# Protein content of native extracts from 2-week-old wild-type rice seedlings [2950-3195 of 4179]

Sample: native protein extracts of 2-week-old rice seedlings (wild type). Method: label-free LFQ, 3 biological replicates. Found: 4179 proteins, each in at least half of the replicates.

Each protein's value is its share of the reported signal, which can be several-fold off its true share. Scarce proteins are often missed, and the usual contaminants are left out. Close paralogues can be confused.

rank,gene,protein_id,protein,amount (ppm)
2950,Os04g0481100,A0A0P0WBQ5,Os04g0481100 protein,12
2951,Os02g0186500,Q6ZIG4,Os02g0186500 protein,12
2952,Os01g0355600,Q0JMW7,Os01g0355600 protein,11
2953,Os01g0764900,B9ET62,Os01g0764900 protein,11
2954,Os03g0365900,A0A0P0VYH5,Os03g0365900 protein,11
2955,Os01g0371500,Q9AS47,Os01g0371500 protein,11
2956,Os09g0505300,Q0J0M2,Os09g0505300 protein,11
2957,Os12g0538300,Q2QP91,"Dor1-like family protein, expressed",11
2958,Os02g0715400,Q6ZHP6,Os02g0715400 protein,11
2959,Os01g0849000,A0A0P0VAH1,Os01g0849000 protein,11
2960,Os09g0438400,A0A0P0XM67,Os09g0438400 protein,11
2961,Os07g0470700,Q0D6K6,Os07g0470700 protein,11
2962,mrp8,Q8GU64,MRP-like ABC transporter,11
2963,Os11g0216000,Q2R8U5,Pyruvate kinase,11
2964,COPZ1,Q9MAX5,Coatomer subunit zeta-1,11
2965,Os11g0603200,Q2R1J1,"ABC transporter family protein, expressed",11
2966,BGLU26,A3BMZ5,Beta-glucosidase 26,11
2967,P0472F10.20-3,Q6ESY5,Os02g0543000 protein,11
2968,Os05g0539400,Q0DGD7,Beta-galactosidase 8,11
2969,P0686E06.7-1,Q655T6,Os06g0667600 protein,11
2970,Os02g0460200,Q0E1D7,Flowering-promoting factor 1-like protein 3,11
2971,LOC_Os12g37060,Q2QNQ6,Expressed protein,11
2972,Os08g0423600,A0A0P0XFX4,Os08g0423600 protein,11
2973,Os01g0127600,Q9FTR9,Os01g0127600 protein,11
2974,Os05g0526800,Q65X86,Glycosyltransferase,11
2975,Os02g0326600,Q0E1L7,Os02g0326600 protein,11
2976,abp,Q2QPH4,Auxin-binding protein,11
2977,LOC_Os12g38760,Q2QN73,Purple acid phosphatase,11
2978,Os02g0554300,Q69SU0,Inositol 5-phosphatase 3-like protein,11
2979,Os09g0505700,Q9SE42,"Ribulose-phosphate 3-epimerase, cytoplasmic isoform",11
2980,Os02g0778400,Q6K7H2,UMP-CMP kinase 4,11
2981,OSJNBa0049B20.19,Q9XHX4,Isocitrate dehydrogenase,11
2982,Os04g0574200,Q7XTY1,OSJNBa0019K04.16 protein,11
2983,Os04g0640500,Q7XQV1,OSJNBb0079B02.1 protein,11
2984,OJ1513_F02.134,Q8H386,Casein kinase II alpha subunit,11
2985,Os01g0934100,Q942Z3,Os01g0934100 protein,11
2986,Os02g0804500,Q6K850,Os02g0804500 protein,11
2987,Os05g0227700,Q0DJU1,Eukaryotic translation initiation factor 3 subunit L,11
2988,Os08g0323000,A0A0P0XEB1,Os08g0323000 protein,11
2989,Os05g0578000,Q6L5F0,Os05g0578000 protein,11
2990,Os12g0198000,Q2QWE5,Expressed protein,11
2991,Os02g0276400,A0A0P0VHG4,Os02g0276400 protein,11
2992,COI2,Q84QA7,Coronatine-insensitive protein homolog 2,11
2993,Os01g0108200,Q658B2,Os01g0108200 protein,11
2994,ARP7,A3ANB5,Actin-related protein 7,11
2995,Os06g0213200,Q0DDN2,Os06g0213200 protein,11
2996,LOC_Os03g20010,Q10MC1,"NifU-like domain containing protein, expressed",11
2997,Os01g0510600,Q8LRH2,Os01g0510600 protein,11
2998,P0541C02.19-1,Q5Z8N8,Aspartic proteinase nepenthesin II-like,11
2999,B1056G08.109,Q8H3I6,Os07g0616200 protein,11
3000,Os07g0498800,A0A0P0X6D6,Os07g0498800 protein,11
3001,OSJNBb0056B16.16,Q7Y1L1,ARE1-like protein,11
3002,MSI1,Q10G81,Histone-binding protein MSI1,11
3003,Os05g0432400,Q6I5U8,Os05g0432400 protein,11
3004,Os10g0113900,Q33BE8,"NADH-dependent oxidoreductase 2, putative, expressed",11
3005,Os01g0958700,Q5JN47,Os01g0958700 protein,11
3006,Os08g0127600,Q6ZK49,Os08g0127600 protein,11
3007,Os01g0188100,Q5SND7,Os01g0188100 protein,11
3008,Os07g0227800,A0A0N7KN57,Os07g0227800 protein,11
3009,SECY,Q6ZG25,"Preprotein translocase subunit SECY, chloroplastic",11
3010,Os02g0557700,Q0E0D3,Os02g0557700 protein,11
3011,Os11g0175900,Q0IU89,Os11g0175900 protein,11
3012,Os01g0191200,Q9LG77,Os01g0191200 protein,11
3013,Os11g0256200,Q53L24,Expressed protein,11
3014,Os06g0160600,A0A0N7KLK6,Os06g0160600 protein,11
3015,CLPD1,Q6H795,"Chaperone protein ClpD1, chloroplastic",11
3016,HAL3,Q69K55,Phosphopantothenoylcysteine decarboxylase,11
3017,LOC_Os03g52010,Q10DG8,"Lecithin:cholesterol acyltransferase family protein, expressed",11
3018,Os08g0178100,Q6ZKF1,Os08g0178100 protein,11
3019,OJ1287_H05.17-1,A0A0P0VII7,Os02g0437800 protein,11
3020,Os01g0138900,Q5ZC51,"Cis,cis-muconate cycloisomerase-like",11
3021,D14L,Q10J20,Probable esterase D14L,11
3022,LOC_Os03g56869,Q10CS9,Os03g0781400 protein,11
3023,Os03g0283600,Q8H8U0,Cardiolipin synthase (CMP-forming),11
3024,Os05g0559900,Q6AT30,Os05g0559900 protein,11
3025,NPR5,A2CIR7,BTB/POZ domain and ankyrin repeat-containing protein NPR5,11
3026,Os05g0449600,Q60EH3,Os05g0449600 protein,11
3027,Os09g0482500,Q69QQ2,Os09g0482200 protein,11
3028,Os01g0664200,Q94E23,Os01g0664200 protein,11
3029,Os02g0224400,Q6Z8B5,Os02g0224400 protein,11
3030,OSK3/OSK4,Q852Q0,Serine/threonine protein kinase OSK3,11
3031,Os01g0937100,Q8S1V0,Os01g0937100 protein,11
3032,Os07g0506000,Q8H3H8,Os07g0506000 protein,11
3033,Os12g0498800,Q2QQC8,Expressed protein,11
3034,Os01g0652300,B9EYD3,Phospholipase A1-II 4,11
3035,Os04g0561600,Q0JB20,Os04g0561600 protein,11
3036,RCCR1,Q338P6,"Red chlorophyll catabolite reductase 1, chloroplastic",10
3037,Os09g0237600,Q69ML2,Os09g0237600 protein,10
3038,SKIPA,Q6K8D9,SNW/SKI-interacting protein A,10
3039,Os10g0405600,Q338G3,ATP-dependent 6-phosphofructokinase,10
3040,Os04g0487200,Q7XUF9,OJ991113_30.7 protein,10
3041,Os03g0844700,A0A0P0W5Y9,Os03g0844700 protein,10
3042,Os01g0199900,Q5QN02,Os01g0199900 protein,10
3043,Os10g0576000,Q0IVE4,Os10g0576000 protein,10
3044,P0455H11.113,Q8LHP5,Os07g0634200 protein,10
3045,Os01g0809900,Q5VQP1,Dehydrogenase-like protein,10
3046,Os02g0819300,A0A0P0VRF7,Os02g0819300 protein,10
3047,Os04g0131900,Q7XRN9,OSJNBb0080H08.21 protein,10
3048,Os02g0709800,Q5SMT0,GTPase activating protein-like,10
3049,Os04g0455600,Q7XRF3,OSJNBa0006M15.14 protein,10
3050,Os01g0771900,Q94ED2,Os01g0771900 protein,10
3051,Os03g0667700,Q10FH5,Os03g0667700 protein,10
3052,Os03g0824400,Q10BB4,"Dolichol-phosphate mannosyltransferase, putative, expressed",10
3053,ENODL18,A3BEP8,Early nodulin-like protein 18,10
3054,Os08g0485800,B7F9K7,Os08g0485800 protein,10
3055,Os11g0227800,Q2R8I7,"NBS-LRR type disease resistance protein, putative, expressed",10
3056,Os01g0317800,Q94D81,Os01g0317800 protein,10
3057,Os03g0833100,Q0DM18,Os03g0833100 protein,10
3058,Os03g0710900,A0A0N7KHX3,Os03g0710900 protein,10
3059,Os01g0626200,A0A0P0V5G8,Os01g0626200 protein,10
3060,OJ1111_H02.19-1,Q6ZFE5,Os08g0483200 protein,10
3061,Os08g0112600,Q6ZCC6,Os08g0112600 protein,10
3062,Os03g0807500,C7J028,Os03g0807500 protein,10
3063,OJ1058_A12.145,Q6YVV8,Os07g0538200 protein,10
3064,Os11g0189600,H2KWF1,Parkeol synthase,10
3065,OSJNBb0059G13.6,Q75IX4,Expressed protein,10
3066,ITPK6,Q0J0B2,Inositol-tetrakisphosphate 1-kinase 6,10
3067,Os01g0613900,Q5ZDY1,Os01g0613900 protein,10
3068,Os05g0383000,Q0DIK0,Os05g0383000 protein,10
3069,P0524E08.108,Q8LHL4,Os07g0623000 protein,10
3070,Os04g0682100,Q7XPW6,OSJNBa0032F06.15 protein,10
3071,Os04g0354600,Q7XRZ6,OSJNBb0002N06.11 protein,10
3072,LOC_Os03g05320,Q10RT4,(RAP Annotation release2) Galactose-binding like domain containing protein,10
3073,Os01g0647100,Q5VQU1,Os01g0647100 protein,10
3074,Os04g0624600,Q0J9Z0,Os04g0624600 protein,10
3075,Os06g0327300,Q69PS6,Thioredoxin reductase NTRA,10
3076,LOC_Os03g21990,Q10LQ8,Os03g0339100 protein,10
3077,Os01g0974000,Q5JL23,ABC-type transport system-like,9.9
3078,Os09g0362800,Q6K4E7,Aminopeptidase M1-D,9.9
3079,UMPS2,Q8RZA1,Uridine 5'-monophosphate synthase,9.9
3080,Os04g0555500,Q0JB56,Os04g0555500 protein,9.8
3081,Os06g0708600,Q5Z9H7,Os06g0708600 protein,9.8
3082,Os03g0412800,Q75IZ9,Glucose-6-phosphate 1-dehydrogenase,9.8
3083,Os03g0355300,Q10LA3,Expressed protein,9.8
3084,P0704D04.24-1,Q5ZBP6,Os01g0607400 protein,9.8
3085,Os02g0596000,Q6ZI49,Os02g0596000 protein,9.8
3086,LOC_Os03g06230,Q10RI6,Expressed protein,9.8
3087,Os03g0788300,Q6F3A8,Os03g0788300 protein,9.8
3088,OSJNBa0032G11.28,Q75LB3,"AMP-binding protein, putative, expressed",9.7
3089,Os10g0528900,Q945W4,"Glutathione S-transferase GSTU6, putative, expressed",9.7
3090,Os12g0629700,Q2QLS9,Os12g0629700 protein,9.7
3091,Os02g0638400,Q6H5V3,ALG2-interacting protein X-like,9.7
3092,P0543C11.17-1,Q6K2Z4,Os02g0305700 protein,9.7
3093,Os01g0226400,Q5NAF6,Os01g0226400 protein,9.7
3094,RGP1,P25766,Ras-related protein RGP1,9.7
3095,Os06g0134050,Q5VNV8,Os06g0134050 protein,9.7
3096,Os01g0355250,Q0JMX0,Os01g0355100 protein,9.7
3097,Os01g0564300,Q656V1,Os01g0564300 protein,9.7
3098,Os02g0130100,Q6Z6Y1,Os02g0130100 protein,9.6
3099,Os02g0529700,Q6H764,Os02g0529700 protein,9.6
3100,Os10g0406800,Q338F8,Expressed protein,9.6
3101,OJ1340_C08.130,Q8GVF6,Os07g0639600 protein,9.5
3102,Os09g0541500,Q651C7,Os09g0541500 protein,9.5
3103,Os07g0628700,Q0D4F7,Os07g0628700 protein,9.5
3104,LOC_Os10g40934,Q336T0,Os10g0558750 protein,9.5
3105,LOC_Os03g48080,Q7XXS3,"CHCH domain containing protein, expressed",9.5
3106,Os01g0739400,A0A0P0V805,Os01g0739400 protein,9.5
3107,Os04g0179200,Q7FAE1,Momilactone A synthase,9.5
3108,OSJNBa0085K21.31,Q6H4W2,Os02g0167100 protein,9.5
3109,Os06g0163600,A0A0P0WTC2,Os06g0163600 protein,9.5
3110,Os09g0542100,Q0IZY2,Os09g0542100 protein,9.5
3111,Os02g0725200,Q6Z5K4,Os02g0725200 protein,9.4
3112,Os05g0108600,Q7XBA4,Cysteine protease CP1,9.4
3113,Os05g0496500,Q84VF0,Latex-abundant protein-like protein,9.4
3114,Os06g0129400,Q658H5,SPX domain-containing membrane protein Os06g0129400,9.4
3115,P0450B04.3-2,Q6ZD82,Os08g0105800 protein,9.4
3116,Os01g0666800,A0A0P0V678,Os01g0666800 protein,9.4
3117,PANC,O24210,Pantoate--beta-alanine ligase,9.4
3118,Os01g0123900,Q0JR29,Os01g0123900 protein,9.4
3119,CCS,Q7XTY9,"Copper chaperone for superoxide dismutase, chloroplastic",9.4
3120,Os08g0323400,Q6Z0E5,Os08g0323400 protein,9.4
3121,Os12g0172500,Q2QX21,Os12g0172500 protein,9.4
3122,Os11g0642800,Q0IRE6,Glutathione synthetase,9.4
3123,OSJNBb0038F03.9,Q7XN02,OSJNBb0038F03.9 protein,9.4
3124,Os05g0581800,A0A0P0WRI7,Os05g0581800 protein,9.3
3125,Os01g0116600,Q0JAJ0,Os01g0116600 protein,9.3
3126,Os11g0227200,Q2R8J2,"NBS-LRR disease resistance protein, putative, expressed",9.3
3127,Os01g0111200,Q657T0,Os01g0111200 protein,9.3
3128,Os05g0501300,Q60EJ3,"putative 1,4-benzoquinone reductase",9.3
3129,Os08g0243600,Q7XXR4,Os08g0243600 protein,9.3
3130,Os05g0526200,Q65X91,Os05g0526200 protein,9.3
3131,Os08g0427700/Os07g0545400/Os03g0721900/…,Q84NJ4,Probable histone H2A.3,9.3
3132,Os01g0895600,A0A0P0VBP1,Os01g0895600 protein,9.3
3133,Os01g0649900,Q8RZ61,Lipase-like,9.3
3134,Os10g0135600,Q33B71,"Hydrolase, alpha/beta fold family protein, putative, expressed",9.2
3135,Os12g0569200,Q2QND9,Expressed protein,9.2
3136,Os03g0580200,Q0DQM3,Os03g0580200 protein,9.2
3137,Os07g0489300,Q7XHS6,Glycosyltransferase,9.2
3138,MIA40,Q7XKI7,Mitochondrial intermembrane space import and assembly protein 40 homolog,9.2
3139,PDIL5-1,Q10N04,Protein disulfide isomerase-like 5-1,9.2
3140,Os01g0761300,Q0JJ42,Os01g0761300 protein,9.1
3141,GER6/Os08g0189700/GLP2,Q6YZZ2,Germin-like protein 8-7,9.1
3142,B1153E06.13-1,Q653V4,Os06g0676700 protein,9.1
3143,Os01g0788400,Q5ZAW1,Pectinesterase,9.1
3144,Os02g0829800,Q6K9T5,Membrane-associated salt-inducible protein-like,9.1
3145,MT4C/MT4B,Q2QNC3,Metallothionein-like protein 4C,9.1
3146,Os03g0577200,Q75G93,"Mps one binder kinase activator-like 1A, putative, expressed",9
3147,OsCyp3,Q93VG0,Peptidyl-prolyl cis-trans isomerase,9
3148,TIM9,Q9XGX7,Mitochondrial import inner membrane translocase subunit Tim9,9
3149,TUBB4,P45960,Tubulin beta-4 chain,9
3150,LOC_Os12g24330,Q2QSF1,Expressed protein,9
3151,PIP2-7,Q651D5,Probable aquaporin PIP2-7,8.9
3152,Os01g0168200,Q9AS75,Thioredoxin H4-1,8.9
3153,Os09g0558000,Q653S3,Probable protein phosphatase 2C 70,8.9
3154,Os06g0306600,Q5Z4C9,Os06g0306600 protein,8.9
3155,Os12g0102350,B7E6X2,Os12g0102350 protein,8.9
3156,Os12g0573200,Q2QNA3,"GRAS family transcription factor containing protein, expressed",8.9
3157,Os05g0573300,Q65XK2,CTP synthase,8.9
3158,OSJNBb0036F07.6,Q84MP1,Os03g0743800 protein,8.9
3159,Os03g0670700,Q6ASX7,Glycine-rich RNA binding protein,8.9
3160,Os10g0442600,B7E390,Os10g0442600 protein,8.9
3161,RPL2,P92812,Large ribosomal subunit protein uL2m,8.9
3162,Os04g0452000,Q7XQU7,Probable protein phosphatase 2C 41,8.8
3163,Os10g0578000,Q0IVD2,Os10g0578000 protein,8.8
3164,Os05g0527800,Q65XD0,Glycosyltransferase,8.8
3165,Os04g0671100,Q7XR47,"Probable adenylate kinase 6, chloroplastic",8.8
3166,STT3A,Q6F2Z1,Dolichyl-diphosphooligosaccharide--protein glycosyltransferase subunit STT3A,8.8
3167,LOC_Os03g02600,Q10SM6,Os03g0117200 protein,8.8
3168,OSJNBa0036B21.4,Q7XRE7,OSJNBa0006M15.20 protein,8.8
3169,Os07g0442900,Q6YT98,CASP-like protein 1D1,8.7
3170,LOC_Os03g22690,Q10LH9,"Nucleoporin interacting component, putative, expressed",8.7
3171,LOC_Os10g37330,Q7XCS4,"Aldo/keto reductase family protein, putative, expressed",8.7
3172,Os04g0509100,A0A0P0WCB7,Os04g0509100 protein,8.7
3173,Os07g0189800,Q6Z4D5,Os07g0189800 protein,8.7
3174,Os01g0707300,B7EL80,Os01g0707300 protein,8.7
3175,Os12g0264500,Q0IP17,Os12g0264500 protein,8.7
3176,Os01g0200000,Q8LRF5,Autophagy-related protein 3,8.6
3177,prx30,Q6ER51,Peroxidase,8.6
3178,Os01g0836800,Q8S1S0,Os01g0836800 protein,8.6
3179,HXK7,Q1WM16,Hexokinase-7,8.6
3180,Os01g0878800,Q0JH82,Os01g0878800 protein,8.6
3181,OSJNBb0096E05.17,Q7XRQ7,OSJNBb0096E05.17 protein,8.6
3182,Os06g0725100,Q5Z983,GDSL-lipase-like,8.6
3183,Os05g0104800,Q75M19,Eukaryotic translation initiation factor 3 subunit F,8.6
3184,OSJNBa0042I09.24,Q851M0,"Nicotinate phosphoribosyltransferase, putative, expressed",8.6
3185,Os05g0415700,Q5WMR0,Beta-hexosaminidase,8.6
3186,PNG1,Q7F0R1,Peptide-N(4)-(N-acetyl-beta-glucosaminyl)asparagine amidase,8.6
3187,GF14G,Q5QNB8,14-3-3-like protein GF14-G,8.6
3188,Os01g0164600,Q942P9,Probable protein phosphatase 2C 1,8.6
3189,Os02g0202250,A0A0P0VG25,Os02g0202250 protein,8.6
3190,Os05g0490800,Q6F321,Proteasome subunit alpha type,8.5
3191,Os07g0534000,A0A0P0X7D0,Os07g0534000 protein,8.5
3192,Os01g0176000,Q9FU69,Glycosyltransferase,8.5
3193,Os08g0502400,Q6ZFJ0,Os08g0502400 protein,8.5
3194,Os12g0263600,A0A0P0Y8U4,Os12g0263600 protein,8.5
3195,P0034C09.16-1,Q5N7Q4,Os01g0691500 protein,8.5